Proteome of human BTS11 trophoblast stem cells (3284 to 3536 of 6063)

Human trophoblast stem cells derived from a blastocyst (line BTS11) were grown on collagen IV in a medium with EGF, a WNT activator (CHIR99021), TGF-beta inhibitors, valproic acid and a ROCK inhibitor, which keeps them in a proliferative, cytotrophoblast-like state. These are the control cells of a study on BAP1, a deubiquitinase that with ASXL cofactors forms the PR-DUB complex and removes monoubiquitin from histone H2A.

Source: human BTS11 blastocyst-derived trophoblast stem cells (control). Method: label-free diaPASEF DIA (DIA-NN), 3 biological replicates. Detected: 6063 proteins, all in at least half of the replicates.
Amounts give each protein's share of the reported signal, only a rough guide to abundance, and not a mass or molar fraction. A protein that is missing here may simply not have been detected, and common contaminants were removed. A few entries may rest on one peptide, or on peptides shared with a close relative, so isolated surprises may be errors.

Epidermal growth factor receptor kinase substrate 8-like protein 1 (EPS8L1) [Q8TE68]: 38 ppm; UBX domain-containing protein 4 (UBXN4) [Q92575]: 38 ppm; N-acetyltaurine hydrolase (PTER) [Q96BW5]: 38 ppm; RUN and FYVE domain-containing protein 1 (RUFY1) [Q96T51]: 38 ppm; Pre-mRNA-splicing factor ATP-dependent RNA helicase DHX16 (DHX16) [O60231]: 37 ppm; Tuftelin-interacting protein 11 (TFIP11) [Q9UBB9]: 37 ppm; RNA-binding protein 26 (RBM26) [Q5T8P6]: 37 ppm; Conserved oligomeric Golgi complex subunit 5 (COG5) [Q9UP83]: 37 ppm; Proto-oncogene tyrosine-protein kinase Src (SRC) [P12931]: 37 ppm; Nucleobindin-2 (NUCB2) [P80303]: 37 ppm; Interferon-induced, double-stranded RNA-activated protein kinase (EIF2AK2) [P19525]: 37 ppm; Ubiquitin conjugation factor E4 A (UBE4A) [Q14139]: 37 ppm; E3 ubiquitin-protein ligase HECTD3 (HECTD3) [Q5T447]: 37 ppm; H(+)/Cl(-) exchange transporter 7 (CLCN7) [P51798]: 37 ppm; Zinc finger and BTB domain-containing protein 10 (ZBTB10) [Q96DT7]: 37 ppm; Secreted frizzled-related protein 1 (SFRP1) [Q8N474]: 37 ppm; Galactose-1-phosphate uridylyltransferase (GALT) [P07902]: 37 ppm; E3 ubiquitin-protein ligase TRIP12 (TRIP12) [Q14669]: 37 ppm; Ubiquitin-conjugating enzyme E2 C (UBE2C) [O00762]: 37 ppm; Nucleus accumbens-associated protein 1 (NACC1) [Q96RE7]: 37 ppm.
Microtubule-associated protein RP/EB family member 3 (MAPRE3) [Q9UPY8]: 37 ppm; WD repeat-containing protein 55 (WDR55) [Q9H6Y2]: 37 ppm; DnaJ homolog subfamily C member 5 (DNAJC5) [Q9H3Z4]: 37 ppm; Guanine nucleotide-binding protein G(q) subunit alpha (GNAQ) [P50148]: 37 ppm; Synaptosomal-associated protein 23 (SNAP23) [O00161]: 37 ppm; Methyl-CpG-binding domain protein 3 (MBD3) [O95983]: 37 ppm; Myotrophin (MTPN) [P58546]: 37 ppm; Complex III assembly factor LYRM7 (LYRM7) [Q5U5X0]: 37 ppm; 28S rRNA (cytosine-C(5))-methyltransferase (NSUN5) [Q96P11]: 37 ppm; Protein misato homolog 1 (MSTO1) [Q9BUK6]: 37 ppm; Adenosine deaminase (ADA) [P00813]: 37 ppm; Ras-related protein Rab-23 (RAB23) [Q9ULC3]: 37 ppm; Four and a half LIM domains protein 3 (FHL3) [Q13643]: 37 ppm; Cleavage stimulation factor subunit 2 tau variant (CSTF2T) [Q9H0L4]: 37 ppm; Cytosolic arginine sensor for mTORC1 subunit 1 (CASTOR1) [Q8WTX7]: 37 ppm; Protein HGH1 homolog (HGH1) [Q9BTY7]: 37 ppm; Reticulocalbin-2 (RCN2) [Q14257]: 37 ppm; WAS/WASL-interacting protein family member 2 (WIPF2) [Q8TF74]: 37 ppm; Serine/threonine-protein kinase MRCK beta (CDC42BPB) [Q9Y5S2]: 37 ppm; Protein SYS1 homolog (SYS1) [Q8N2H4]: 37 ppm.
Iron-sulfur cluster assembly factor IBA57, mitochondrial (IBA57) [Q5T440]: 37 ppm; Large ribosomal subunit protein uL2m (MRPL2) [Q5T653]: 37 ppm; Negative elongation factor B (NELFB) [Q8WX92]: 37 ppm; tRNA (guanine(26)-N(2))-dimethyltransferase (TRMT1) [Q9NXH9]: 37 ppm; ATP-binding cassette sub-family B member 5 (ABCB5/ABCB6) [Q2M3G0]: 37 ppm; Exosome complex component 10 (EXOSC10) [Q01780]: 37 ppm; Pre-mRNA-splicing factor 38B (PRPF38B) [Q5VTL8]: 37 ppm; Selenide, water dikinase 2 (SEPHS2) [Q99611]: 37 ppm; SHC-transforming protein 1 (SHC1) [P29353]: 36 ppm; Electron transfer flavoprotein-ubiquinone oxidoreductase, mitochondrial (ETFDH) [Q16134]: 36 ppm; Ubiquitin carboxyl-terminal hydrolase 48 (USP48) [Q86UV5]: 36 ppm; YTH domain-containing family protein 1 (YTHDF1) [Q9BYJ9]: 36 ppm; Protein sel-1 homolog 1 (SEL1L) [Q9UBV2]: 36 ppm; BRISC complex subunit Abraxas 2 (ABRAXAS2) [Q15018]: 36 ppm; PDZ and LIM domain protein 4 (PDLIM4) [P50479]: 36 ppm; Solute carrier family 12 member 6 (SLC12A6/SLC12A4) [Q9UHW9]: 36 ppm; Eukaryotic elongation factor 2 kinase (EEF2K) [O00418]: 36 ppm; Iron-sulfur cluster assembly enzyme ISCU (ISCU) [Q9H1K1]: 36 ppm; RalA-binding protein 1 (RALBP1) [Q15311]: 36 ppm; BOS complex subunit TMEM147 (TMEM147) [Q9BVK8]: 36 ppm.
Alanine--tRNA ligase, mitochondrial (AARS2) [Q5JTZ9]: 36 ppm; Mitochondrial inner membrane protein Mpv17 (MPV17) [P39210]: 36 ppm; Guanine nucleotide-binding protein subunit beta-like protein 1 (GNB1L) [Q9BYB4]: 36 ppm; Immediate early response 3-interacting protein 1 (IER3IP1) [Q9Y5U9]: 36 ppm, seen in 2 of 3; Wings apart-like protein homolog (WAPL) [Q7Z5K2]: 36 ppm; Unconventional myosin-IXb (MYO9B) [Q13459]: 36 ppm; 182 kDa tankyrase-1-binding protein (TNKS1BP1) [Q9C0C2]: 36 ppm; Oxysterol-binding protein-related protein 2 (OSBPL2) [Q9H1P3]: 36 ppm; V-type proton ATPase subunit C 2 (ATP6V1C2) [Q8NEY4]: 36 ppm; WASH complex subunit 5 (WASHC5) [Q12768]: 36 ppm; Transforming growth factor beta receptor type 3 (TGFBR3) [Q03167]: 36 ppm; Lysine-rich nucleolar protein 1 (KNOP1) [Q1ED39]: 36 ppm; Protein odr-4 homolog (ODR4) [Q5SWX8]: 36 ppm; Lysophosphatidylserine lipase ABHD12 (ABHD12) [Q8N2K0]: 36 ppm; SURP and G-patch domain-containing protein 1 (SUGP1) [Q8IWZ8]: 36 ppm; GPI-anchor transamidase component PIGS (PIGS) [Q96S52]: 36 ppm; Bromodomain adjacent to zinc finger domain protein 1A (BAZ1A) [Q9NRL2]: 36 ppm, seen in 2 of 3; Histidine--tRNA ligase, mitochondrial (HARS2) [P49590]: 36 ppm; Thioredoxin domain-containing protein 12 (TXNDC12) [O95881]: 36 ppm; Abasic site processing protein HMCES (HMCES) [Q96FZ2]: 36 ppm.
Nucleoporin NUP188 (NUP188) [Q5SRE5]: 36 ppm; GDP-Man:Man(3)GlcNAc(2)-PP-Dol alpha-1,2-mannosyltransferase (ALG11) [Q2TAA5]: 36 ppm; Phosphatidylcholine transfer protein (PCTP) [Q9UKL6]: 36 ppm, seen in 2 of 3; Anillin (ANLN) [Q9NQW6]: 36 ppm; DNA mismatch repair protein Mlh1 (MLH1) [P40692]: 36 ppm; Aurora kinase A (AURKA) [O14965]: 36 ppm; Phosphatidylinositol 3-kinase regulatory subunit alpha (PIK3R1) [P27986]: 36 ppm; Kinesin light chain 2 (KLC2) [Q9H0B6]: 36 ppm; DnaJ homolog subfamily C member 10 (DNAJC10) [Q8IXB1]: 36 ppm; Large ribosomal subunit protein mL55 (MRPL55) [Q7Z7F7]: 36 ppm; Suppressor of SWI4 1 homolog (PPAN) [Q9NQ55]: 36 ppm; RNA polymerase-associated protein CTR9 homolog (CTR9) [Q6PD62]: 36 ppm; Gem-associated protein 2 (GEMIN2) [O14893]: 36 ppm; Methylcrotonoyl-CoA carboxylase subunit alpha, mitochondrial (MCCC1) [Q96RQ3]: 36 ppm; Ras-related protein Rab-33A (RAB33A/RAB33B) [Q14088]: 36 ppm; 5'-deoxynucleotidase HDDC2 (HDDC2) [Q7Z4H3]: 36 ppm; Phosphomannomutase 1 (PMM1) [Q92871]: 36 ppm; Protein Dr1 (DR1) [Q01658]: 35 ppm; ADP-ribosylation factor-like protein 5B (ARL5B/ARL5A) [Q96KC2]: 35 ppm, seen in 2 of 3; WASH complex subunit 4 (WASHC4) [Q2M389]: 35 ppm.
Methylmalonyl-CoA mutase, mitochondrial (MMUT) [P22033]: 35 ppm; Peroxisomal membrane protein PMP34 (SLC25A17) [O43808]: 35 ppm; Rhophilin-2 (RHPN2) [Q8IUC4]: 35 ppm; Tumor protein p53-inducible protein 11 (TP53I11) [O14683]: 35 ppm; Syntaxin-6 (STX6) [O43752]: 35 ppm; Pre-mRNA-splicing factor SPF27 (BCAS2) [O75934]: 35 ppm; Probable ATP-dependent RNA helicase DDX56 (DDX56) [Q9NY93]: 35 ppm; Glutamyl-tRNA(Gln) amidotransferase subunit B, mitochondrial (GATB) [O75879]: 35 ppm; Spectrin beta chain, erythrocytic (SPTB/SPTBN1) [P11277]: 35 ppm; Protein FAM98A (FAM98A) [Q8NCA5]: 35 ppm; Intermembrane lipid transfer protein VPS13C (VPS13C) [Q709C8]: 35 ppm; Diacylglycerol kinase alpha (DGKA) [P23743]: 35 ppm; EARP and GARP complex-interacting protein 1 (EIPR1) [Q53HC9]: 35 ppm; Transducin beta-like protein 3 (TBL3) [Q12788]: 35 ppm; DNA-directed RNA polymerase I subunit RPA49 (POLR1E) [Q9GZS1]: 35 ppm; Ribonuclease H2 subunit A (RNASEH2A) [O75792]: 35 ppm; 5-cytosine rRNA methyltransferase NSUN4 (NSUN4) [Q96CB9]: 35 ppm; HLA class I histocompatibility antigen, A alpha chain (HLA-A) [P04439]: 35 ppm; Deoxynucleotidyltransferase terminal-interacting protein 2 (DNTTIP2) [Q5QJE6]: 35 ppm; Peptidyl-prolyl cis-trans isomerase FKBP5 (FKBP5) [Q13451]: 35 ppm.
NADH dehydrogenase [ubiquinone] 1 alpha subcomplex subunit 11 (NDUFA11) [Q86Y39]: 35 ppm; Histone-lysine N-methyltransferase SETD7 (SETD7) [Q8WTS6]: 35 ppm; Putative protein-lysine deacylase ABHD14B (ABHD14B) [Q96IU4]: 35 ppm; Peroxisomal membrane protein 11B (PEX11B) [O96011]: 35 ppm; Dihydropyrimidinase-related protein 5 (DPYSL5) [Q9BPU6]: 35 ppm; Myotonin-protein kinase (DMPK/CDC42BPA/CDC42BPB) [Q09013]: 35 ppm; Coiled-coil domain-containing protein 12 (CCDC12) [Q8WUD4]: 35 ppm; Mechanosensitive cation channel TMEM63B (TMEM63B) [Q5T3F8]: 35 ppm; U3 small nucleolar RNA-associated protein 6 homolog (UTP6) [Q9NYH9]: 35 ppm; U3 small nucleolar RNA-associated protein 25 homolog (UTP25) [Q68CQ4]: 35 ppm; Ubiquitin-conjugating enzyme E2 J1 (UBE2J1) [Q9Y385]: 35 ppm; Protein SDA1 homolog (SDAD1) [Q9NVU7]: 35 ppm; Autophagy protein 5 (ATG5) [Q9H1Y0]: 35 ppm; Serpin B6 (SERPINB6) [P35237]: 35 ppm; Uncharacterized protein C11orf98 (C11orf98) [E9PRG8]: 35 ppm; Golgin subfamily A member 4 (GOLGA4) [Q13439]: 35 ppm; Allograft inflammatory factor 1-like (AIF1L) [Q9BQI0]: 35 ppm; Serine/threonine-protein phosphatase 1 regulatory subunit 10 (PPP1R10) [Q96QC0]: 35 ppm; CUGBP Elav-like family member 2 (CELF2/CELF1) [O95319]: 35 ppm; Uridine-cytidine kinase-like 1 (UCKL1) [Q9NWZ5]: 35 ppm.
Rab11 family-interacting protein 4 (RAB11FIP4) [Q86YS3]: 35 ppm; Conserved oligomeric Golgi complex subunit 8 (COG8) [Q96MW5]: 35 ppm; Methionine aminopeptidase 2 (METAP2) [P50579]: 35 ppm; Stromal cell-derived factor 2 (SDF2) [Q99470]: 35 ppm; DNA polymerase delta subunit 3 (POLD3) [Q15054]: 35 ppm; Mitofusin-2 (MFN2) [O95140]: 35 ppm; Glutamine amidotransferase-like class 1 domain-containing protein 3, mitochondrial (GATD3) [P0DPI2]: 35 ppm; Antiviral innate immune response receptor RIG-I (RIGI) [O95786]: 35 ppm; Protein max (MAX) [P61244]: 34 ppm; Polycomb protein SUZ12 (SUZ12) [Q15022]: 34 ppm; Nuclear respiratory factor 1 (NRF1) [Q16656]: 34 ppm; Pre-mRNA-splicing regulator WTAP (WTAP) [Q15007]: 34 ppm; Rab GTPase-activating protein 1 (RABGAP1) [Q9Y3P9]: 34 ppm; Serine/threonine-protein phosphatase 4 regulatory subunit 2 (PPP4R2) [Q9NY27]: 34 ppm; NmrA-like family domain-containing protein 1 (NMRAL1) [Q9HBL8]: 34 ppm; Casein kinase I isoform delta (CSNK1D/CSNK1E) [P48730]: 34 ppm; 2-iminobutanoate/2-iminopropanoate deaminase (RIDA) [P52758]: 34 ppm; Tissue alpha-L-fucosidase (FUCA1) [P04066]: 34 ppm; Mannosyl-oligosaccharide 1,2-alpha-mannosidase IB (MAN1A2) [O60476]: 34 ppm; Zinc finger RNA-binding protein (ZFR) [Q96KR1]: 34 ppm.
E3 ubiquitin-protein ligase MARCHF5 (MARCHF5) [Q9NX47]: 34 ppm; MAP kinase-activated protein kinase 5 (MAPKAPK5) [Q8IW41]: 34 ppm, seen in 2 of 3; Iron-sulfur cluster transfer protein NUBPL (NUBPL) [Q8TB37]: 34 ppm; Conserved oligomeric Golgi complex subunit 6 (COG6) [Q9Y2V7]: 34 ppm; Transmembrane protein 41A (TMEM41A) [Q96HV5]: 34 ppm; Mitochondrial ribosome and complex I assembly factor AltMIEF1 (MIEF1) [L0R8F8]: 34 ppm; U3 small nucleolar RNA-associated protein NOL7 (NOL7) [Q9UMY1]: 34 ppm; Isoamyl acetate-hydrolyzing esterase 1 homolog (IAH1) [Q2TAA2]: 34 ppm; RNA 3'-terminal phosphate cyclase-like protein (RCL1) [Q9Y2P8]: 34 ppm; SH3 domain-containing kinase-binding protein 1 (SH3KBP1) [Q96B97]: 34 ppm; Dimethyladenosine transferase (DIMT1) [Q9UNQ2]: 34 ppm; Negative elongation factor A (NELFA) [Q9H3P2]: 34 ppm; Fibronectin type III domain-containing protein 3B (FNDC3B) [Q53EP0]: 34 ppm; Bifunctional polynucleotide phosphatase/kinase (PNKP) [Q96T60]: 34 ppm; Esterase OVCA2 (OVCA2) [Q8WZ82]: 34 ppm; NADH dehydrogenase [ubiquinone] 1 alpha subcomplex subunit 5 (NDUFA5) [Q16718]: 34 ppm; ADP-dependent glucokinase (ADPGK) [Q9BRR6]: 34 ppm; Protein CutA (CUTA) [O60888]: 34 ppm; Replication factor C subunit 1 (RFC1) [P35251]: 34 ppm; UDP-N-acetylhexosamine pyrophosphorylase-like protein 1 (UAP1L1) [Q3KQV9]: 34 ppm.
DENN domain-containing protein 10 (DENND10/DENND10P1) [Q8TCE6]: 34 ppm; Conserved oligomeric Golgi complex subunit 2 (COG2) [Q14746]: 34 ppm; RNA-binding protein 15 (RBM15) [Q96T37]: 34 ppm; ADP-ribosylation factor GTPase-activating protein 3 (ARFGAP3) [Q9NP61]: 34 ppm; 60S ribosomal export protein NMD3 (NMD3) [Q96D46]: 34 ppm; DNA-directed RNA polymerase I subunit RPA1 (POLR1A) [O95602]: 34 ppm; Multiple inositol polyphosphate phosphatase 1 (MINPP1) [Q9UNW1]: 34 ppm; Aldehyde dehydrogenase X, mitochondrial (ALDH1B1) [P30837]: 34 ppm; Syncytin-1 (ERVW-1) [Q9UQF0]: 34 ppm; U4/U6.U5 small nuclear ribonucleoprotein 27 kDa protein (SNRNP27) [Q8WVK2]: 34 ppm; Nucleolar complex protein 3 homolog (NOC3L) [Q8WTT2]: 34 ppm; Origin recognition complex subunit 2 (ORC2) [Q13416]: 34 ppm; Pre-mRNA-splicing factor RBM22 (RBM22) [Q9NW64]: 34 ppm; Fucose-1-phosphate guanylyltransferase (FPGT) [O14772]: 33 ppm; Quinone oxidoreductase-like protein 1 (CRYZL1) [O95825]: 33 ppm; ADP-ribosylation factor-binding protein GGA1 (GGA1) [Q9UJY5]: 33 ppm; Mitochondrial Rho GTPase 1 (RHOT1) [Q8IXI2]: 33 ppm; L-2-hydroxyglutarate dehydrogenase, mitochondrial (L2HGDH) [Q9H9P8]: 33 ppm; Sin3 histone deacetylase corepressor complex component SDS3 (SUDS3) [Q9H7L9]: 33 ppm; Coiled-coil domain-containing protein 134 (CCDC134) [Q9H6E4]: 33 ppm.
WD repeat-containing protein 48 (WDR48) [Q8TAF3]: 33 ppm; Pleckstrin homology domain-containing family A member 7 (PLEKHA7) [Q6IQ23]: 33 ppm; Syntaxin-17 (STX17) [P56962]: 33 ppm; Dual specificity mitogen-activated protein kinase kinase 3 (MAP2K3) [P46734]: 33 ppm; Cell cycle control protein 50A (TMEM30A) [Q9NV96]: 33 ppm; Gamma-aminobutyric acid receptor-associated protein-like 1 (GABARAPL1) [Q9H0R8]: 33 ppm; Cyclin-K (CCNK) [O75909]: 33 ppm; TATA-binding protein-associated factor 2N (TAF15) [Q92804]: 33 ppm; DNA repair protein XRCC4 (XRCC4) [Q13426]: 33 ppm; SWI/SNF-related matrix-associated actin-dependent regulator of chromatin subfamily B member 1 (SMARCB1) [Q12824]: 33 ppm; RWD domain-containing protein 1 (RWDD1) [Q9H446]: 33 ppm; Mitochondrial import inner membrane translocase subunit Tim17-B (TIMM17B) [O60830]: 33 ppm; Putative ATP-dependent RNA helicase DHX57 (DHX57) [Q6P158]: 33 ppm; Protein VAC14 homolog (VAC14) [Q08AM6]: 33 ppm; SH3 domain-binding protein 1 (SH3BP1) [Q9Y3L3]: 33 ppm; Serine/threonine-protein kinase WNK3 (WNK3/WNK1/WNK2) [Q9BYP7]: 33 ppm; Centrin-2 (CETN2/CETN1) [P41208]: 33 ppm, seen in 2 of 3; Nischarin (NISCH) [Q9Y2I1]: 33 ppm; Ragulator complex protein LAMTOR1 (LAMTOR1) [Q6IAA8]: 33 ppm; N(6)-adenosine-methyltransferase catalytic subunit METTL3 (METTL3) [Q86U44]: 33 ppm.
Pecanex-like protein 4 (PCNX4) [Q63HM2]: 33 ppm; Peptidyl-prolyl cis-trans isomerase FKBP10 (FKBP10) [Q96AY3]: 33 ppm; Centromere/kinetochore protein zw10 homolog (ZW10) [O43264]: 33 ppm; Testis-expressed protein 30 (TEX30) [Q5JUR7]: 33 ppm; U3 small nucleolar RNA-associated protein 14 homolog A (UTP14A) [Q9BVJ6]: 33 ppm; Alpha-1,2-mannosyltransferase ALG9 (ALG9) [Q9H6U8]: 33 ppm; Sterol O-acyltransferase 1 (SOAT1) [P35610]: 33 ppm; Lipid droplet-regulating VLDL assembly factor AUP1 (AUP1) [Q9Y679]: 33 ppm; Endoplasmic reticulum junction formation protein lunapark (LNPK) [Q9C0E8]: 33 ppm, seen in 2 of 3; WD repeat-containing protein 75 (WDR75) [Q8IWA0]: 33 ppm; Integrator complex subunit 13 (INTS13) [Q9NVM9]: 33 ppm; NudC domain-containing protein 3 (NUDCD3) [Q8IVD9]: 33 ppm; tRNA (guanine(37)-N(1))-methyltransferase (TRMT5) [Q32P41]: 33 ppm; Translocating chain-associated membrane protein 2 (TRAM2) [Q15035]: 33 ppm; DDB1- and CUL4-associated factor 7 (DCAF7) [P61962]: 33 ppm; Phosphatidylinositol-3,5-bisphosphate 3-phosphatase MTMR6 (MTMR6) [Q9Y217]: 33 ppm; Conserved oligomeric Golgi complex subunit 3 (COG3) [Q96JB2]: 33 ppm; General transcription factor 3C polypeptide 2 (GTF3C2) [Q8WUA4]: 33 ppm; Cytosolic iron-sulfur assembly component 3 (CIAO3) [Q9H6Q4]: 33 ppm; Tyrosine-protein phosphatase non-receptor type 12 (PTPN12) [Q05209]: 33 ppm.
DNA excision repair protein ERCC-6-like (ERCC6L) [Q2NKX8]: 33 ppm; CD81 antigen (CD81) [P60033]: 33 ppm; Death-associated protein kinase 3 (DAPK3) [O43293]: 33 ppm; GREB1-like protein (GREB1L) [Q9C091]: 33 ppm; Leucine-rich repeat-containing protein 15 (LRRC15) [Q8TF66]: 33 ppm, seen in 2 of 3; Phosphatidylinositol 3-kinase catalytic subunit type 3 (PIK3C3) [Q8NEB9]: 33 ppm; Peptide-N(4)-(N-acetyl-beta-glucosaminyl)asparagine amidase (NGLY1) [Q96IV0]: 33 ppm; Alpha- and gamma-adaptin-binding protein p34 (AAGAB) [Q6PD74]: 33 ppm; Procathepsin L (CTSL) [P07711]: 33 ppm; Partitioning defective 3 homolog (PARD3) [Q8TEW0]: 33 ppm; Matrix remodeling-associated protein 8 (MXRA8) [Q9BRK3]: 33 ppm; DNA-directed RNA polymerase III subunit RPC1 (POLR3A) [O14802]: 33 ppm; Retrotransposon Gag-like protein 8C (RTL8C) [A6ZKI3]: 33 ppm.